Small molecules in blood plasma of control-fed mice, negative-ion LC-MS

Blood plasma was taken from mice kept on a standard control diet. They served as the reference group in a study comparing caloric restriction with drugs reported to extend mouse lifespan. Small molecules were separated by reversed-phase chromatography and detected as negative ions on a time-of-flight mass spectrometer.

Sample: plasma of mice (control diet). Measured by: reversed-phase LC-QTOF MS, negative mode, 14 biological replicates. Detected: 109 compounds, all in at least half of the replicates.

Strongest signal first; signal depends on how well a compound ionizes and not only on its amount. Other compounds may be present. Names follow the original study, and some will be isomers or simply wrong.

| Rank | Compound |
| --- | --- |
| 1 | Palmitoleic acid |
| 2 | Hexose |
| 3 | gamma-Linolenic acid |
| 4 | Myristic acid |
| 5 | Tryptophan (tentative) |
| 6 | Phenylalanine |
| 7 | Taurocholic acid (tentative) |
| 8 | Indican |
| 9 | Pantothenic acid |
| 10 | Arginine |
| 11 | Adrenic acid |
| 12 | Nonanoic acid |
| 13 | Myristoleic acid |
| 14 | Citric acid |
| 15 | Taurochenodeoxycholic acid (tentative) |
| 16 | Aminopentanoic acid |
| 17 | Methionine |
| 18 | Dihydrouracil |
| 19 | N-Acetylphenylalanine |
| 20 | Uridine |
| 21 | 4-Pyridoxic acid |
| 22 | Lauric acid |
| 23 | Uric acid |
| 24 | 3-(4-Hydroxyphenyl)lactic acid |
| 25 | Stearidonic acid (tentative) |
| 26 | Octadecanedioic acid (tentative) |
| 27 | 15-HETE (tentative) |
| 28 | Lactic acid |
| 29 | 13-HPODE (tentative) |
| 30 | Pyroglutamic acid |
| 31 | N-Acetyltryptophan |
| 32 | gamma-Glutamylthreonine (tentative) |
| 33 | N-Acetylleucine |
| 34 | 7alpha-Hydroxy-3-oxo-4-cholestenoic acid (tentative) |
| 35 | Hydroxydecanoic acid (tentative) |
| 36 | myo-Inositol |
| 37 | N-Formylmethionine |
| 38 | Dodecenoic acid (tentative) |
| 39 | Decanoic acid |
| 40 | 3-Methyl-2-oxovaleric acid |
| 41 | Glutamine |
| 42 | Cinnamic acid |
| 43 | 4-Methyl-2-oxopentanoic acid |
| 44 | Balenine |
| 45 | Tridecanoic acid |
| 46 | N-Acetylneuraminic acid |
| 47 | Octanoic acid |
| 48 | Thiamine |
| 49 | Melatonin |
| 50 | N-pi-Methylhistidine (tentative) |
| 51 | Hippuric acid |
| 52 | Aconitic acid (tentative) |
| 53 | Inosine |
| 54 | Taurine |
| 55 | Deoxyuridine |
| 56 | Aminohydroxybutanoic acid |
| 57 | 3-Hydroxy-3-methylglutaric acid |
| 58 | 4-Hydroxy-2-quinolinecarboxylic acid |
| 59 | N-Acetylhexosamine |
| 60 | N-Oleoylglycine |
| 61 | Succinic acid |
| 62 | Cytidine |
| 63 | Pregnenolone monosulfate (tentative) |
| 64 | Azelaic acid |
| 65 | Thymidine monophosphate |
| 66 | Aspartic acid |
| 67 | Malic acid |
| 68 | Methylhistidine |
| 69 | Thymidine |
| 70 | 2-Oxo-3-hydroxy-4-phosphobutanoic acid (tentative) |
| 71 | Adenine |
| 72 | 2-Hydroxyquinoline |
| 73 | Hypoxanthine |
| 74 | 3-(2-Hydroxyphenyl)propanoic acid |
| 75 | Deoxycytidine |
| 76 | 4-Vinylphenol sulfate (tentative) |
| 77 | Proline |
| 78 | Dopamine 3-O-sulfate (tentative) |
| 79 | LL-2,6-Diaminopimelic acid |
| 80 | AMP |
| 81 | Uracil |
| 82 | Pyridoxal |
| 83 | Phenylacetic acid (tentative) |
| 84 | Alanine or Sarcosine |
| 85 | Tryptophanamide |
| 86 | 2-Hydroxyglutaric acid (tentative) |
| 87 | Indolepropionic acid (tentative) |
| 88 | Pyruvic acid |
| 89 | ADP-ribose |
| 90 | Gluconic acid |
| 91 | N-Acetylglycine |
| 92 | Methylmalonic acid |
| 93 | Hexanoic acid |
| 94 | Catechol |
| 95 | Sphingosine 1-phosphate (tentative) |
| 96 | Pentitol |
| 97 | Glucuronolactone |
| 98 | 4-Aminobenzoic acid |
| 99 | Heptanoic acid |
| 100 | AICAR monophosphate |
| 101 | Fumaric acid |
| 102 | Threonic acid (tentative) |
| 103 | Adenosine |
| 104 | 3-Methyl-2-oxobutanoic acid (tentative) |
| 105 | Inosine diphosphate |
| 106 | Deoxyuridine monophosphate |
| 107 | 3-Methoxytyrosine |
| 108 | Serine |
| 109 | Ornithine |

Free fatty acids such as palmitoleic, gamma-linolenic and myristic acid lead the list, partly because carboxylic acids ionize readily in negative mode, so signal here reflects ionization as well as amount. Taurine-conjugated bile acids, aromatic amino acids and the gut-bacterial tryptophan product indican also appear. Several identifications are marked tentative.